Title: RPS1 (Small ribosomal subunit protein eS1), Cryptococcus neoformans [J9VLP5]

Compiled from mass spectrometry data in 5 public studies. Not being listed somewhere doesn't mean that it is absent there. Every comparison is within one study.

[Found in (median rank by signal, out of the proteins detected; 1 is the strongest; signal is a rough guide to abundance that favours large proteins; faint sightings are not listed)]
- cultured cells: rank 56 of 2700 (3 studies, 36 to 74)
- macrophages (Mus musculus with Cryptococcus neoformans): rank 3600 of 6400 (1 study)

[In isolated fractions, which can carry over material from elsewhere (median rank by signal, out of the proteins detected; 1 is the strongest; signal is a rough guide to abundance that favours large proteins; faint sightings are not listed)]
- cultured cells, cytoplasm: rank 89 of 820 (1 study)

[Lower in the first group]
- Cryptococcus neoformans KN99 cells; DMEM at 37°C and 5% CO2 vs YPD at 30°C, wild type: 2.7-fold (n=4)